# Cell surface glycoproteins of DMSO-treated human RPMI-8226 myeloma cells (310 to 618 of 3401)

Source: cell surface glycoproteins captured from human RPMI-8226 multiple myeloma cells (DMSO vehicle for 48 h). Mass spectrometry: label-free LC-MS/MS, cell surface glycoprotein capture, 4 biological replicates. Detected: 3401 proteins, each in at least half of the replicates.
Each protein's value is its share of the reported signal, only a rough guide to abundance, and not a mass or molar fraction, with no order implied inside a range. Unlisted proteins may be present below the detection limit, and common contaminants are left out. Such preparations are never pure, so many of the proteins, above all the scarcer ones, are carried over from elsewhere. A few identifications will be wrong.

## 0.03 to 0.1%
gene_name	accession	name
ABCF2	Q9UG63	ATP-binding cassette sub-family F member 2
ABCG2	Q9UNQ0	Broad substrate specificity ATP-binding cassette transporter ABCG2
ACAA2	P42765	3-ketoacyl-CoA thiolase, mitochondrial
ADAM15	Q13444	Disintegrin and metalloproteinase domain-containing protein 15
ADAM17	P78536	Disintegrin and metalloproteinase domain-containing protein 17
AFG3L2	Q9Y4W6	Mitochondrial inner membrane m-AAA protease component AFG3L2
AIFM1	O95831	Apoptosis-inducing factor 1, mitochondrial
AIMP1	Q12904	Aminoacyl tRNA synthase complex-interacting multifunctional protein 1
AIMP2	Q13155	Aminoacyl tRNA synthase complex-interacting multifunctional protein 2
ALDOA	P04075	Fructose-bisphosphate aldolase A
ANXA11	P50995	Annexin A11
ATL3	Q6DD88	Atlastin-3
ATP2B4	P23634	Plasma membrane calcium-transporting ATPase 4
ATP5PB	P24539	ATP synthase peripheral stalk subunit b, mitochondrial
ATP5PO	P48047	ATP synthase peripheral stalk subunit OSCP, mitochondrial
ATP7A	Q04656	Copper-transporting ATPase 1
BAZ1B	Q9UIG0	Tyrosine-protein kinase BAZ1B
CCT4	P50991	T-complex protein 1 subunit delta
CD99L2	Q8TCZ2	CD99 antigen-like protein 2
CEBPZ	Q03701	CCAAT/enhancer-binding protein zeta
CFL1	P23528	Cofilin-1
CHCHD3	Q9NX63	MICOS complex subunit MIC19
CHD4	Q14839	Chromodomain-helicase-DNA-binding protein 4
CNNM3	Q8NE01	Metal transporter CNNM3
COX5B	P10606	Cytochrome c oxidase subunit 5B, mitochondrial
COX6A1	P12074	Cytochrome c oxidase subunit 6A1, mitochondrial
COX6C	P09669	Cytochrome c oxidase subunit 6C
CTPS1	P17812	CTP synthase 1
DDX10	Q13206	Probable ATP-dependent RNA helicase DDX10
DDX17	Q92841	Probable ATP-dependent RNA helicase DDX17
DDX21	Q9NR30	Nucleolar RNA helicase 2
DDX39A	O00148	ATP-dependent RNA helicase DDX39A
DERL1	Q9BUN8	Derlin-1
DHX15	O43143	ATP-dependent RNA helicase DHX15
DHX9	Q08211	ATP-dependent RNA helicase A
DIMT1	Q9UNQ2	Dimethyladenosine transferase
DLAT	P10515	Dihydrolipoyllysine-residue acetyltransferase component of pyruvate dehydrogenase complex, mitochondrial
DPM1	O60762	Dolichol-phosphate mannosyltransferase subunit 1
EBP	Q15125	3-beta-hydroxysteroid-Delta(8),Delta(7)-isomerase
EFTUD2	Q15029	116 kDa U5 small nuclear ribonucleoprotein component
EIF3A	Q14152	Eukaryotic translation initiation factor 3 subunit A
EIF3B	P55884	Eukaryotic translation initiation factor 3 subunit B
EIF3C/EIF3CL	Q99613	Eukaryotic translation initiation factor 3 subunit C
ELAVL1	Q15717	ELAV-like protein 1
EMC1	Q8N766	ER membrane protein complex subunit 1
EPHB2	P29323	Ephrin type-B receptor 2
ERGIC1	Q969X5	Endoplasmic reticulum-Golgi intermediate compartment protein 1
ERLIN2	O94905	Erlin-2
FADS2	O95864	Acyl-CoA 6-desaturase
FCER2	P06734	Low affinity immunoglobulin epsilon Fc receptor
FH	P07954	Fumarate hydratase, mitochondrial
FLVCR1	Q9Y5Y0	Choline/ethanolamine transporter FLVCR1
GALK1	P51570	Galactokinase
GFPT1	Q06210	Glutamine--fructose-6-phosphate aminotransferase [isomerizing] 1
GNAI2	P04899	Guanine nucleotide-binding protein G(i) subunit alpha-2
GOT2	P00505	Aspartate aminotransferase, mitochondrial
GTF2I	P78347	General transcription factor II-I
HADH	Q16836	Hydroxyacyl-coenzyme A dehydrogenase, mitochondrial
HADHB	P55084	Trifunctional enzyme subunit beta, mitochondrial
HEATR1	Q9H583	HEAT repeat-containing protein 1
HM13	Q8TCT9	Signal peptide peptidase
HNRNPF	P52597	Heterogeneous nuclear ribonucleoprotein F
HNRNPK	P61978	Heterogeneous nuclear ribonucleoprotein K
HSD17B11	Q8NBQ5	Estradiol 17-beta-dehydrogenase 11
HSD17B4	P51659	Peroxisomal multifunctional enzyme type 2
HUWE1	Q7Z6Z7	E3 ubiquitin-protein ligase HUWE1
IDH2	P48735	Isocitrate dehydrogenase [NADP], mitochondrial
INSR	P06213	Insulin receptor
IQGAP2	Q13576	Ras GTPase-activating-like protein IQGAP2
ITGAV	P06756	Integrin alpha-V
ITGB5	P18084	Integrin beta-5
KARS1	Q15046	Lysine--tRNA ligase
KPNB1	Q14974	Importin subunit beta-1
LARS1	Q9P2J5	Leucine--tRNA ligase, cytoplasmic
LONP1	P36776	Lon protease homolog, mitochondrial
LRRC8A	Q8IWT6	Volume-regulated anion channel subunit LRRC8A
LY75	O60449	Lymphocyte antigen 75
MAN2A1	Q16706	Alpha-mannosidase 2
MCM5	P33992	DNA replication licensing factor MCM5
MOGS	Q13724	Mannosyl-oligosaccharide glucosidase
MTA2	O94776	Metastasis-associated protein MTA2
MTCH2	Q9Y6C9	Mitochondrial carrier homolog 2
MYO5A	Q9Y4I1	Unconventional myosin-Va
NDUFA9	Q16795	NADH dehydrogenase [ubiquinone] 1 alpha subcomplex subunit 9, mitochondrial
NDUFS3	O75489	NADH dehydrogenase [ubiquinone] iron-sulfur protein 3, mitochondrial
NDUFV1	P49821	NADH dehydrogenase [ubiquinone] flavoprotein 1, mitochondrial
NONO	Q15233	Non-POU domain-containing octamer-binding protein
NPEPPS	P55786	Puromycin-sensitive aminopeptidase
NRCAM	Q92823	Neuronal cell adhesion molecule
PCBP1	Q15365	Poly(rC)-binding protein 1
PDCD11	Q14690	Protein RRP5 homolog
PDCD6IP	Q8WUM4	Programmed cell death 6-interacting protein
PGAM5	Q96HS1	Serine/threonine-protein phosphatase PGAM5, mitochondrial
PGK1	P00558	Phosphoglycerate kinase 1
PLXND1	Q9Y4D7	Plexin-D1
PODXL2	Q9NZ53	Podocalyxin-like protein 2
PRDX1	Q06830	Peroxiredoxin-1
PRPF19	Q9UMS4	Pre-mRNA-processing factor 19
PRPF40A	O75400	Pre-mRNA-processing factor 40 homolog A
PSMD2	Q13200	26S proteasome non-ATPase regulatory subunit 2
PYCR1	P32322	Pyrroline-5-carboxylate reductase 1, mitochondrial
RAB10	P61026	Ras-related protein Rab-10
RANBP2	P49792	E3 SUMO-protein ligase RanBP2
RBBP4	Q09028	Histone-binding protein RBBP4
RBM14	Q96PK6	RNA-binding protein 14
RBM25	P49756	RNA-binding protein 25
RPL12	P30050	Large ribosomal subunit protein uL11
RPL14	P50914	Large ribosomal subunit protein eL14
RPL34	P49207	Large ribosomal subunit protein eL34
RPL35A	P18077	Large ribosomal subunit protein eL33
RPL6	Q02878	Large ribosomal subunit protein eL6
RPL8	P62917	Large ribosomal subunit protein uL2
RPS12	P25398	Small ribosomal subunit protein eS12
RPS26/RPS26P11	P62854	Small ribosomal subunit protein eS26
RPS7	P62081	Small ribosomal subunit protein eS7
SDHA	P31040	Succinate dehydrogenase [ubiquinone] flavoprotein subunit, mitochondrial
SF3B3	Q15393	Splicing factor 3B subunit 3
SFPQ	P23246	Splicing factor, proline- and glutamine-rich
SFXN3	Q9BWM7	Sideroflexin-3
SIGLEC7	Q9Y286	Sialic acid-binding Ig-like lectin 7
SLC12A7	Q9Y666	Solute carrier family 12 member 7
SLC25A11	Q02978	Mitochondrial 2-oxoglutarate/malate carrier protein
SLC25A12	O75746	Electrogenic aspartate/glutamate antiporter SLC25A12, mitochondrial
SLC5A6	Q9Y289	Sodium-dependent multivitamin transporter
SLC9A1	P19634	Sodium/hydrogen exchanger 1
SMC2	O95347	Structural maintenance of chromosomes protein 2
SMC4	Q9NTJ3	Structural maintenance of chromosomes protein 4
SSR1	P43307	Translocon-associated protein subunit alpha
SUPT16H	Q9Y5B9	FACT complex subunit SPT16
THRAP3	Q9Y2W1	Thyroid hormone receptor-associated protein 3
TM9SF3	Q9HD45	Transmembrane 9 superfamily member 3
TMED7	Q9Y3B3	Transmembrane emp24 domain-containing protein 7
TMED9	Q9BVK6	Transmembrane emp24 domain-containing protein 9
TMEM33	P57088	Transmembrane protein 33
TMT1A	Q9H8H3	Thiol S-methyltransferase TMT1A
TOP1	P11387	DNA topoisomerase 1
TOP2B	Q02880	DNA topoisomerase 2-beta
TPR	P12270	Nucleoprotein TPR
TRIM28	Q13263	Transcription intermediary factor 1-beta
TRIP13	Q15645	Pachytene checkpoint protein 2 homolog
TRMT10C	Q7L0Y3	tRNA methyltransferase 10 homolog C
TUBB2B	Q9BVA1	Tubulin beta-2B chain
UFL1	O94874	E3 UFM1-protein ligase 1
USP7	Q93009	Ubiquitin carboxyl-terminal hydrolase 7
UTP20	O75691	Small subunit processome component 20 homolog
VDAC3	Q9Y277	Non-selective voltage-gated ion channel VDAC3
YWHAG	P61981	14-3-3 protein gamma

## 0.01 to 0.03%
gene_name	accession	name
ACOT9	Q9Y305	Acyl-coenzyme A thioesterase 9, mitochondrial
ADAM10	O14672	Disintegrin and metalloproteinase domain-containing protein 10
AHSA1	O95433	Activator of 90 kDa heat shock protein ATPase homolog 1
ALDH18A1	P54886	Delta-1-pyrroline-5-carboxylate synthase
ANO6	Q4KMQ2	Anoctamin-6
AP3B1	O00203	AP-3 complex subunit beta-1
ARF1/ARF3	P84077	ADP-ribosylation factor 1
ATP1B1	P05026	Sodium/potassium-transporting ATPase subunit beta-1
ATP6V0A1	Q93050	V-type proton ATPase 116 kDa subunit a 1
AUP1	Q9Y679	Lipid droplet-regulating VLDL assembly factor AUP1
B3GAT3	O94766	Galactosylgalactosylxylosylprotein 3-beta-glucuronosyltransferase 3
BCHE	P06276	Cholinesterase
BMS1	Q14692	Ribosome biogenesis protein BMS1 homolog
BTN2A1	Q7KYR7	Butyrophilin subfamily 2 member A1
CA9	Q16790	Carbonic anhydrase 9
CAPN1	P07384	Calpain-1 catalytic subunit
CCT2	P78371	T-complex protein 1 subunit beta
CCT5	P48643	T-complex protein 1 subunit epsilon
CCT6A	P40227	T-complex protein 1 subunit zeta
CCT7	Q99832	T-complex protein 1 subunit eta
CCT8	P50990	T-complex protein 1 subunit theta
CD276	Q5ZPR3	CD276 antigen
CD46	P15529	Membrane cofactor protein
CD53	P19397	Leukocyte surface antigen CD53
CDK1	P06493	Cyclin-dependent kinase 1
CERS2	Q96G23	Ceramide synthase 2
CHRM3	P20309	Muscarinic acetylcholine receptor M3
CLPX	O76031	ATP-dependent clpX-like chaperone, mitochondrial
CNOT1	A5YKK6	CCR4-NOT transcription complex subunit 1
COPB2	P35606	Coatomer subunit beta'
CORO1A	P31146	Coronin-1A
CRTAP	O75718	Cartilage-associated protein
DDX24	Q9GZR7	ATP-dependent RNA helicase DDX24
DLD	P09622	Dihydrolipoyl dehydrogenase, mitochondrial
DLST	P36957	Dihydrolipoyllysine-residue succinyltransferase component of 2-oxoglutarate dehydrogenase complex, mitochondrial
DNAJA1	P31689	DnaJ homolog subfamily A member 1
DOCK2	Q92608	Dedicator of cytokinesis protein 2
DST	Q03001	Dystonin
ECPAS	Q5VYK3	Proteasome adapter and scaffold protein ECM29
EEF1D	P29692	Elongation factor 1-delta
EFNB1	P98172	Ephrin-B1
EIF3I	Q13347	Eukaryotic translation initiation factor 3 subunit I
EIF4A1	P60842	Eukaryotic initiation factor 4A-I
EMB	Q6PCB8	Embigin
ERAP2	Q6P179	Endoplasmic reticulum aminopeptidase 2
ERGIC3	Q9Y282	Endoplasmic reticulum-Golgi intermediate compartment protein 3
ERO1A	Q96HE7	ERO1-like protein alpha
ERP44	Q9BS26	Endoplasmic reticulum resident protein 44
ESYT1	Q9BSJ8	Extended synaptotagmin-1
FCRLA	Q7L513	Fc receptor-like A
FLNA	P21333	Filamin-A
FLOT1	O75955	Flotillin-1
FLOT2	Q14254	Flotillin-2
GALNT2	Q10471	Polypeptide N-acetylgalactosaminyltransferase 2
GARS1	P41250	Glycine--tRNA ligase
GART	P22102	Trifunctional purine biosynthetic protein adenosine-3
GATM	P50440	Glycine amidinotransferase, mitochondrial
GLG1	Q92896	Golgi apparatus protein 1
GNB1	P62873	Guanine nucleotide-binding protein G(I)/G(S)/G(T) subunit beta-1
GTPBP4	Q9BZE4	GTP-binding protein 4
H2BC5	P58876	Histone H2B type 1-D
HACD3	Q9P035	Very-long-chain (3R)-3-hydroxyacyl-CoA dehydratase 3
HCFC1	P51610	Host cell factor 1
HNRNPA0	Q13151	Heterogeneous nuclear ribonucleoprotein A0
HNRNPC	P07910	Heterogeneous nuclear ribonucleoproteins C1/C2
HNRNPD	Q14103	Heterogeneous nuclear ribonucleoprotein D0
HNRNPL	P14866	Heterogeneous nuclear ribonucleoprotein L
HNRNPR	O43390	Heterogeneous nuclear ribonucleoprotein R
HNRNPUL1	Q9BUJ2	Heterogeneous nuclear ribonucleoprotein U-like protein 1
IGF1R	P08069	Insulin-like growth factor 1 receptor
IQGAP1	P46940	Ras GTPase-activating-like protein IQGAP1
KHDRBS1	Q07666	KH domain-containing, RNA-binding, signal transduction-associated protein 1
KHSRP	Q92945	Far upstream element-binding protein 2
LAIR1	Q6GTX8	Leukocyte-associated immunoglobulin-like receptor 1
LDHB	P07195	L-lactate dehydrogenase B chain
LILRB4	Q8NHJ6	Leukocyte immunoglobulin-like receptor subfamily B member 4
LMNB1	P20700	Lamin-B1
LRRC59	Q96AG4	Leucine-rich repeat-containing protein 59
LUC7L2	Q9Y383	Putative RNA-binding protein Luc7-like 2
MAGT1	Q9H0U3	Dolichyl-diphosphooligosaccharide--protein glycosyltransferase subunit MAGT1
MCM3	P25205	DNA replication licensing factor MCM3
MKI67	P46013	Proliferation marker protein Ki-67
MSH2	P43246	DNA mismatch repair protein Msh2
MT-CO3	P00414	Cytochrome c oxidase subunit 3
MTHFD1	P11586	C-1-tetrahydrofolate synthase, cytoplasmic
MYL6	P60660	Myosin light polypeptide 6
NCL	P19338	Nucleolin
NDUFA10	O95299	NADH dehydrogenase [ubiquinone] 1 alpha subcomplex subunit 10, mitochondrial
NIPSNAP1	Q9BPW8	Protein NipSnap homolog 1
NME1	P15531	Nucleoside diphosphate kinase A
NOC2L	Q9Y3T9	Nucleolar complex protein 2 homolog
NSF	P46459	Vesicle-fusing ATPase
NUP107	P57740	Nuclear pore complex protein Nup107
OXCT1	P55809	Succinyl-CoA:3-ketoacid coenzyme A transferase 1, mitochondrial
PAICS	P22234	Bifunctional phosphoribosylaminoimidazole carboxylase/phosphoribosylaminoimidazole succinocarboxamide synthetase
PCBP2	Q15366	Poly(rC)-binding protein 2
PCK2	Q16822	Phosphoenolpyruvate carboxykinase [GTP], mitochondrial
PDHA1	P08559	Pyruvate dehydrogenase E1 component subunit alpha, somatic form, mitochondrial
PDS5B	Q9NTI5	Sister chromatid cohesion protein PDS5 homolog B
PES1	O00541	Pescadillo homolog
PFKM	P08237	ATP-dependent 6-phosphofructokinase, muscle type
PLOD3	O60568	Multifunctional procollagen lysine hydroxylase and glycosyltransferase LH3
PODXL	O00592	Podocalyxin
PRDX4	Q13162	Peroxiredoxin-4
PYCR2	Q96C36	Pyrroline-5-carboxylate reductase 2
RAB11B/RAB11A	Q15907	Ras-related protein Rab-11B
RAB14	P61106	Ras-related protein Rab-14
RAB1A	P62820	Ras-related protein Rab-1A
RAB6A	P20340	Ras-related protein Rab-6A
RAD50	Q92878	DNA repair protein RAD50
RAP1B/RAP1BL/RAP1A	P61224	Ras-related protein Rap-1b
RBM39	Q14498	RNA-binding protein 39
RO60	P10155	RNA-binding protein RO60
RPL10A	P62906	Large ribosomal subunit protein uL1
RPL22	P35268	Large ribosomal subunit protein eL22
RPL27	P61353	Large ribosomal subunit protein eL27
RPL37A	P61513	Large ribosomal subunit protein eL43
RPS5	P46782	Small ribosomal subunit protein uS7
RTN4	Q9NQC3	Reticulon-4
SAMM50	Q9Y512	Sorting and assembly machinery component 50 homolog
SCP2	P22307	Sterol carrier protein 2
SEC61B	P60468	Protein transport protein Sec61 subunit beta
SLC16A3	O15427	Monocarboxylate transporter 4
SLC19A1	P41440	Reduced folate transporter
SLC25A19	Q9HC21	Mitochondrial thiamine pyrophosphate carrier
SLC25A24	Q6NUK1	Mitochondrial adenyl nucleotide antiporter SLC25A24
SLC39A14	Q15043	Metal cation symporter ZIP14
SLC7A11	Q9UPY5	Cystine/glutamate transporter
SLC7A6	Q92536	Y+L amino acid transporter 2
SMARCA4	P51532	SWI/SNF-related matrix-associated actin-dependent regulator of chromatin subfamily A member 4
SNRNP70	P08621	U1 small nuclear ribonucleoprotein 70 kDa
SNRPD2	P62316	Small nuclear ribonucleoprotein Sm D2
SON	P18583	Protein SON
SPCS2	Q15005	Signal peptidase complex subunit 2
SPCS3	P61009	Signal peptidase complex subunit 3
SPTAN1	Q13813	Spectrin alpha chain, non-erythrocytic 1
SQOR	Q9Y6N5	Sulfide:quinone oxidoreductase, mitochondrial
SRM	P19623	Spermidine synthase
SRP68	Q9UHB9	Signal recognition particle subunit SRP68
SRPRA	P08240	Signal recognition particle receptor subunit alpha
SRPRB	Q9Y5M8	Signal recognition particle receptor subunit beta
SRRM2	Q9UQ35	Serine/arginine repetitive matrix protein 2
SSRP1	Q08945	FACT complex subunit SSRP1
STOML2	Q9UJZ1	Stomatin-like protein 2, mitochondrial
SUMF2	Q8NBJ7	Inactive C-alpha-formylglycine-generating enzyme 2
SURF4	O15260	Surfeit locus protein 4
TAP2	Q03519	Antigen peptide transporter 2
TARS2	Q9BW92	Threonine--tRNA ligase, mitochondrial
TCAF2	A6NFQ2	TRPM8 channel-associated factor 2
TMED4	Q7Z7H5	Transmembrane emp24 domain-containing protein 4
TMEM63A	O94886	Mechanosensitive cation channel TMEM63A
TMPO	P42166	Lamina-associated polypeptide 2, isoform alpha
TOMM70	O94826	Mitochondrial import receptor subunit TOM70
TOP2A	P11388	DNA topoisomerase 2-alpha
TSPO	P30536	Translocator protein
U2SURP	O15042	U2 snRNP-associated SURP motif-containing protein
UBA1	P22314	Ubiquitin-like modifier-activating enzyme 1
UBR5	O95071	E3 ubiquitin-protein ligase UBR5
USP9X	Q93008	Ubiquitin carboxyl-terminal hydrolase 9X
VWA8	A3KMH1	von Willebrand factor A domain-containing protein 8
XPOT	O43592	Exportin-T
YWHAQ	P27348	14-3-3 protein theta